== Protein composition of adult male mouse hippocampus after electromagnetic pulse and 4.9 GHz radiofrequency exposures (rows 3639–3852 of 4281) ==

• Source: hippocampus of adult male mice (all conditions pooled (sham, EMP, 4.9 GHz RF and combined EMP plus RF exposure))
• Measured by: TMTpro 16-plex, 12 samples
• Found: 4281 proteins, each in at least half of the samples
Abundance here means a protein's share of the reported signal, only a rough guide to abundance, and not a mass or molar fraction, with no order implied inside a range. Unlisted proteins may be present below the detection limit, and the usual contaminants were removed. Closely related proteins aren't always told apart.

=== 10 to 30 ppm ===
Aaas; Aacs; Abca2; Abcd2; Abl1; Acvr1b; Adi1; Aftph; Ago3; Ahi1; Amz2; Ankrd28; Apoa2; Arhgap33; Armcx3; Asphd1; Atg16l1; Atp8a2; Bad.
Brap; Brd4; C9orf72; Cc2d1b; Cdh9; Cdkn1b; Cep97; Cmtr1; Cnnm3; Cnot11; Cnot9; Cntn3; Coa7; Cobll1; Commd4; Cpne5; Cpox; Crebbp; Crip1.
Crot; Csnk1g1; Dapk3; Ddhd2; Dennd11; Dennd4b; Doc2a; Dpf3; Efnb3; Egfr; Enpep; Esyt1; Evl; Fgfr1; Fhl2; Flad1; Flrt3; Fnbp1l; Gabrb2.
Gadd45gip1; Gas2l1; Gcc1; Glipr2; Gnai3; Gpalpp1; Gpat4; Haghl; Hapln2; Hbs1l; Hectd3; Hmgn5; Hsd17b8; Htatsf1; Ift81; Igbp1; Igkc; Il1rap; Insr.
Itfg2; Jcad; Kdm1a; Kif21b; Klhl2; Kyat3; Lama1; Larp4b; Ldah; Letmd1; Lima1; Lpcat1; Lpgat1; Lrfn4; Lsm7; Lyn; Lyrm4; Lyst; Maged1.
Magohb; Map3k4; Map3k5; Map3k7; Map4k2; Mast4; Mboat7; Mef2c; Memo1; Mettl13; Mlc1; Mrpl48; Mrpl49; Mrps17; Mrps18b; Mrps2; Mrps30; Mrps35; Mrrf.
Mt1; Mtap; Mtpap; Mycbp2; Myo1c; Naa25; Nat14; Ncoa5; Neu1; Nf2; Nipsnap3b; Nlgn1; Npdc1; Nt5c1a; Nufip2; Nup58; Ophn1; Osbpl3; Osbpl9.
Otub2; Otulin; Paf1; Pcbp2; Pdp1; Pds5a; Pelo; Pigk; Pigt; Pik3r1; Pikfyve; Pin4; Pla2g6; Plekhg5; Poldip3; Polr2i; Ppp1r3f; Ppp1r8; Ppp2cb.
Prelp; Prkra; Prox1; Prpf38b; Prpf6; Psd2; Psmb3; Ptprn; Pycard; Pygl; Q9D7E4 (UPF0449 protein C19orf25 homolog); Rasgrp2; Rbsn; Ripor2; Rnf170; Rpap3; Rps6ka1; Rundc3b; Rusf1.
Ryr3; Samd14; Samhd1; Sbf2; Sec24a; Sel1l; Sf3a2; Shmt1; Slc1a1; Sltm; Smpd1; Smpd2; Smu1; Snx13; Snx32; Sphk2; Sqstm1; Strada; Stxbp2.
Stxbp6; Tax1bp1; Tbc1d22a; Tbca; Tbcc; Tbkbp1; Thra; Tmem132e; Tmem35a; Ttc3; Ttc39b; Ttc5; Ttc9; Txn2; Ubac1; Ube2q1; Ufm1; Ulk3; Unc5c.
Vezt; Wwp1; Zpr1; Zranb2; Zswim8.